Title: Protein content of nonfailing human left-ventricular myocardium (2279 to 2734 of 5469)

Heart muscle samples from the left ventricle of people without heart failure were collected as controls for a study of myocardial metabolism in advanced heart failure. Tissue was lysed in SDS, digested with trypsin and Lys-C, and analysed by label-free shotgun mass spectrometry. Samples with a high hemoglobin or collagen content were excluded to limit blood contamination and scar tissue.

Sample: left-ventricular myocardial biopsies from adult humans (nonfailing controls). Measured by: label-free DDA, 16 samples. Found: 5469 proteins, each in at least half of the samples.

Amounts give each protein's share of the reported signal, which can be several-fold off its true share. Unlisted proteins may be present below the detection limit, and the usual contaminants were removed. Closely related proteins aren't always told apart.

Gene name,Share (ppm),Detected in
RAB9B,11,16/16
LAMTOR3,11,14/16
SLC25A42,11,16/16
SEC23IP,11,16/16
ABCB10,11,16/16
CZIB,11,16/16
SNRNP70,11,16/16
SENP2,11,15/16
HLA-B,11,16/16
TP53I3,11,16/16
CLPX,10,16/16
IST1,10,16/16
ARIH2,10,16/16
PDXP,10,16/16
NUCB1,10,16/16
VPS37A,10,16/16
CSPG4,10,16/16
CHCHD7,10,16/16
RAB5A,10,15/16
RETSAT,10,16/16
MRPS28,10,16/16
STAU1,10,16/16
DSTYK,10,11/16
CARS1,10,16/16
PPP3CA,10,16/16
UCK1,10,12/16
RBM24,10,16/16
VPS35L,10,16/16
NT5C3A,10,16/16
STRN3,10,16/16
HNRNPH2,10,16/16
CBX3,10,16/16
TECR,10,16/16
CHD4,10,16/16
DAD1,10,16/16
NDUFAF7,10,16/16
NLRC4,10,15/16
DRG2,10,16/16
RBPMS2,10,16/16
RRAD,10,16/16
DOCK7,10,16/16
XRN1,10,16/16
NUP155,10,16/16
QRSL1,10,16/16
TXNIP,10,16/16
GSTT2B/GSTT2,10,13/16
BROX,10,16/16
TMED7,10,16/16
FOXRED1,10,16/16
SF3A1,10,16/16
GPAT3,10,16/16
CPD,10,14/16
CD59,10,16/16
ALYREF,10,16/16
UQCRH,10,16/16
HLA-DPB1,10,16/16
ASL,10,16/16
PHGDH,10,16/16
MRPL20,10,16/16
ACOT11,10,16/16
NTPCR,10,16/16
RANGAP1,10,16/16
HNRNPF,10,16/16
H1-10,10,16/16
TEFM,10,16/16
SLC16A7,9.9,16/16
VPS4A,9.9,16/16
SNX9,9.9,16/16
CSNK2B,9.9,16/16
DNAJA4,9.9,16/16
PMM2,9.9,16/16
CCZ1/CCZ1B,9.9,16/16
HBG1,9.9,16/16
EIF6,9.9,16/16
VPS18,9.9,16/16
DDI2,9.9,16/16
COX15,9.8,16/16
NSUN2,9.8,16/16
HLA-A,9.8,15/16
UBE2O,9.8,16/16
CFAP410,9.8,14/16
TATDN1,9.8,15/16
TIPRL,9.8,16/16
SRSF7,9.8,16/16
UBE3B,9.8,16/16
FAM114A2,9.8,16/16
TPRN,9.7,13/16
EIF1B,9.7,16/16
RNF123,9.7,16/16
ATP11A,9.7,16/16
FHOD3,9.7,16/16
EIF4E,9.7,16/16
RBX1,9.7,16/16
TRAPPC6B,9.7,16/16
LRPAP1,9.6,16/16
RECQL,9.6,16/16
UBE4A,9.6,16/16
VPS36,9.6,16/16
EGFLAM,9.6,16/16
MRPL17,9.6,16/16
RMDN3,9.6,16/16
RHOG,9.6,16/16
ATP6V0D1,9.6,16/16
EIF2B4,9.5,16/16
NAA25,9.5,16/16
RPL38,9.5,16/16
STAT5B,9.5,16/16
GMPPA,9.5,16/16
PRPS1,9.5,16/16
FGD4,9.5,16/16
LIFR,9.4,15/16
RCN1,9.4,16/16
RALB,9.4,16/16
GLG1,9.4,12/16
RPL19,9.4,16/16
COL4A1,9.4,16/16
SCAMP3,9.4,16/16
ADCK5,9.4,16/16
MCAT,9.4,16/16
AASDHPPT,9.4,16/16
SCN5A,9.4,16/16
PGAM5,9.4,16/16
CSK,9.4,16/16
SLC4A3,9.4,16/16
CCDC22,9.3,16/16
PLPP3,9.3,16/16
EXOC4,9.3,16/16
MRPL43,9.3,16/16
EFHD2,9.3,16/16
PTPN23,9.3,16/16
MRC2,9.3,16/16
SEC63,9.3,16/16
HSPBP1,9.3,16/16
S100A16,9.3,16/16
IGHV3-72,9.3,16/16
VPS45,9.3,16/16
SLK,9.2,16/16
TIMM9,9.2,16/16
UBE2D1,9.2,15/16
LACTB2,9.2,16/16
PPP1CA,9.2,16/16
EXOC5,9.2,16/16
UBA3,9.2,16/16
TSN,9.2,16/16
TXNDC15,9.2,16/16
RELA,9.2,16/16
FBXO3,9.2,16/16
RPS26/RPS26P11,9.2,16/16
SLC29A1,9.2,16/16
RALY,9.1,16/16
JPT2,9.1,16/16
RIC1,9.1,16/16
RPRD1B,9.1,16/16
CCDC51,9.1,16/16
PTGFRN,9.1,16/16
SF1,9.1,16/16
FMC1,9.1,16/16
AHCYL1,9.1,16/16
MOB1A/MOB1B,9.1,16/16
ACBD3,9.1,15/16
PML,9.1,16/16
CLASP2,9.1,16/16
USP47,9,16/16
AP1M1,9,16/16
KIAA1217,9,16/16
FAM98A,9,16/16
LARP1,9,16/16
MRPL58,9,16/16
FAM98B,9,16/16
PEAK1,8.9,16/16
EXOC6B,8.9,16/16
ABCF2,8.9,16/16
STMN1,8.9,16/16
TNS2,8.9,16/16
DIS3L2,8.9,16/16
HECW1,8.9,15/16
KPNA1,8.9,16/16
TBC1D9,8.9,15/16
HOOK1,8.9,16/16
ABR,8.9,16/16
NAA16,8.9,16/16
FTO,8.9,16/16
ARSA,8.9,16/16
TLR6,8.9,11/16
MTHFD1L,8.9,16/16
SYT1,8.9,14/16
TRIM25,8.9,16/16
TMEM223,8.8,16/16
ABCC1,8.8,16/16
SGCE,8.8,16/16
COX19,8.8,16/16
HECTD3,8.8,16/16
HACD3,8.7,16/16
UBE4B,8.7,16/16
UBR3,8.7,16/16
UBXN4,8.7,16/16
COPE,8.7,16/16
NCSTN,8.7,16/16
IFIT1,8.7,16/16
SPON1,8.7,16/16
SLC3A2,8.7,16/16
ISCA1,8.7,16/16
ALOX5AP,8.7,16/16
UBE3A,8.7,16/16
USP28,8.6,16/16
SMYD2,8.6,16/16
NDUFB2,8.6,15/16
UBA5,8.6,16/16
GIMAP8,8.6,16/16
DBNL,8.6,16/16
PLXNA2,8.6,15/16
SCAMP1,8.6,16/16
UFC1,8.6,16/16
WNK1,8.6,16/16
RPUSD4,8.6,16/16
CRYL1,8.6,16/16
SEPHS1,8.6,16/16
SSR4,8.5,16/16
ABCA13,8.5,15/16
MAP2K3,8.5,15/16
CHDH,8.5,16/16
RILP,8.5,16/16
FKBP9,8.5,16/16
INPPL1,8.5,16/16
ICAM2,8.5,16/16
LPIN1,8.5,16/16
SMC1A,8.5,16/16
MAPK8IP3,8.5,16/16
SLC1A3,8.5,16/16
HECTD1,8.5,16/16
DCAF7,8.5,16/16
ABCC9,8.4,16/16
GMPS,8.4,16/16
PXMP2,8.4,16/16
VAC14,8.4,16/16
NRAS,8.4,16/16
NT5C1A,8.4,16/16
CD47,8.4,14/16
CAPRIN1,8.4,16/16
IGSF8,8.4,16/16
PLA2G4A,8.4,15/16
IGFBP7,8.4,16/16
LSM4,8.4,16/16
LTBP2,8.4,16/16
RPL32,8.4,16/16
APOL2,8.4,16/16
MRPL14,8.4,16/16
PEA15,8.4,16/16
DNAJB5,8.4,16/16
DTYMK,8.4,16/16
EXOC3,8.3,16/16
ACSL6,8.3,16/16
CPSF3,8.3,16/16
NPAS3,8.3,16/16
TFB2M,8.3,16/16
EIF2AK2,8.3,16/16
DHX30,8.3,16/16
EML1,8.3,16/16
NUP205,8.3,16/16
SLC30A9,8.3,16/16
LSM3,8.3,16/16
PCID2,8.3,16/16
IGKV3-15,8.3,16/16
USP19,8.3,16/16
OSTF1,8.2,16/16
SRP9,8.2,16/16
NUDT16L1,8.2,16/16
NUBP1,8.2,15/16
P2RY8,8.2,10/16
EPM2AIP1,8.2,16/16
MAGOHB/MAGOH,8.2,16/16
MAN2C1,8.2,16/16
MLH1,8.2,10/16
USP39,8.2,16/16
DRG1,8.2,16/16
ARVCF,8.1,16/16
TIGAR,8.1,16/16
IPO11,8.1,16/16
METAP2,8.1,16/16
LIPE,8.1,16/16
FARP1,8.1,15/16
RABGAP1L,8.1,16/16
NIF3L1,8.1,16/16
WWC2,8.1,14/16
CCDC7,8.1,15/16
NUP160,8.1,16/16
ADCK1,8.1,16/16
HARS1,8.1,16/16
UQCC2,8.1,16/16
GBF1,8,16/16
SNRPN/SNRPB,8,16/16
TRMT61B,8,16/16
TRIM2,8,15/16
MRPL24,8,16/16
ANGPT1,8,14/16
ASPH,8,16/16
MFSD10,8,16/16
UQCC6,8,16/16
SPCS3,8,16/16
SAMD9,8,15/16
ACTN3,8,16/16
HDGFL3,8,16/16
AGPAT3,8,16/16
PTPRS,8,13/16
WDR36,8,16/16
PRPSAP1,8,16/16
SSR1,8,16/16
CD109,8,16/16
ITGA9,7.9,13/16
VASP,7.9,15/16
ATE1,7.9,16/16
PIR,7.9,16/16
SNRPA1,7.9,16/16
TIMP3,7.9,16/16
EIF2B5,7.9,16/16
IGBP1,7.9,16/16
C6,7.9,16/16
LBR,7.9,16/16
PNKD,7.9,16/16
RTL8C,7.8,16/16
YKT6,7.8,16/16
PTX3,7.8,16/16
PHKA2,7.8,16/16
STX12,7.8,16/16
TXNDC12,7.8,16/16
MTRF1L,7.8,16/16
SECISBP2L,7.8,14/16
DNAH10,7.8,14/16
TRIP10,7.8,16/16
RAB4A,7.8,16/16
ARFIP1,7.8,16/16
ARL15,7.7,16/16
FRYL,7.7,16/16
MAPRE2,7.7,16/16
ANP32B,7.7,16/16
BRCA2,7.7,14/16
ERCC5,7.7,15/16
TIMM22,7.7,16/16
LAMTOR4,7.7,16/16
IFIT5,7.7,16/16
CMAS,7.6,16/16
PON2,7.6,16/16
SELENOO,7.6,16/16
ELAC2,7.6,16/16
NUDT8,7.6,16/16
GRB2,7.6,16/16
MRPS18C,7.6,16/16
CTBP1,7.6,16/16
GLTP,7.6,16/16
UBE2V2,7.6,16/16
DNMT1,7.5,15/16
FNTB,7.5,16/16
PRCP,7.5,16/16
RER1,7.5,16/16
PEX14,7.5,16/16
TMEM135,7.5,13/16
MRPL21,7.5,16/16
DCTN5,7.5,16/16
RALGAPA2,7.5,16/16
EPB41L5,7.4,16/16
RBM17,7.4,16/16
INF2,7.4,16/16
LOC400499,7.4,16/16
ABHD5,7.4,16/16
SEC11A,7.4,16/16
EIF4B,7.4,16/16
PHAF1,7.4,15/16
COPS6,7.4,16/16
ATG7,7.4,16/16
ITIH3,7.4,16/16
LRRC14B,7.4,16/16
PIK3R1,7.4,16/16
STAM,7.3,16/16
SNX12,7.3,16/16
TLCD4,7.3,16/16
METAP1,7.3,16/16
PTMA,7.3,15/16
PDCD11,7.3,12/16
CLPP,7.3,16/16
MACROH2A2,7.3,16/16
TDRD7,7.3,13/16
ELP1,7.3,16/16
ABCF3,7.3,16/16
ASCC1,7.3,13/16
SRSF4,7.3,16/16
MRAS,7.3,16/16
IGKV1-33/IGKV1D-33,7.3,15/16
CDH5,7.2,16/16
ANK1,7.2,16/16
SNU13,7.2,16/16
GUCY1B1,7.2,16/16
DNAJC5,7.2,16/16
CORO1B,7.2,16/16
MYH13,7.2,15/16
ETFRF1,7.2,16/16
HOGA1,7.2,15/16
ALDH1A2,7.1,16/16
UGDH,7.1,16/16
TMEM120A,7.1,16/16
IGHV3-7/IGHV3-21/IGHV3-48/…,7.1,15/16
C7,7.1,16/16
FBP1,7.1,16/16
FGGY,7.1,15/16
ITIH5,7.1,16/16
AGFG1,7.1,16/16
MIA3,7.1,16/16
ACTR10,7.1,16/16
POFUT1,7.1,16/16
TFG,7,16/16
GNG2,7,14/16
TSNAX,7,16/16
PHYHIP,7,16/16
LSM2,7,16/16
SPAG9,7,16/16
RRM2B,7,16/16
EFR3B,7,14/16
ANP32E,7,16/16
DUT,7,16/16
MMP2,7,16/16
UBE2H,7,16/16
BTF3,7,16/16
MRPL3,7,16/16
CFAP44,7,15/16
SLC12A4,7,16/16
SMCHD1,7,16/16
TFB1M,7,16/16
THOP1,6.9,16/16
EIF2B2,6.9,16/16
GBP1,6.9,16/16
MAP1LC3A,6.9,16/16
SLC25A40,6.9,16/16
SEC61B,6.9,16/16
STIM1,6.9,16/16
MRPS33,6.9,16/16
POPDC1,6.9,16/16
SRRM2,6.8,16/16
OXA1L,6.8,16/16
PI4K2A,6.8,16/16
MARCKS,6.8,16/16
UBQLN1,6.8,16/16
MTMR6,6.8,16/16
NPEPL1,6.8,16/16
CROCC2,6.8,15/16
EMC3,6.8,16/16
TIMM23,6.8,16/16
FKBP4,6.8,16/16
EPB41L3,6.8,16/16
ABCB6,6.8,16/16
BOLA1,6.8,14/16
F11R,6.8,16/16
QSOX1,6.7,16/16
MTFMT,6.7,16/16
PHLDB2,6.7,16/16
ARHGEF2,6.7,16/16
CDK5RAP3,6.7,16/16
CIAO2B,6.7,16/16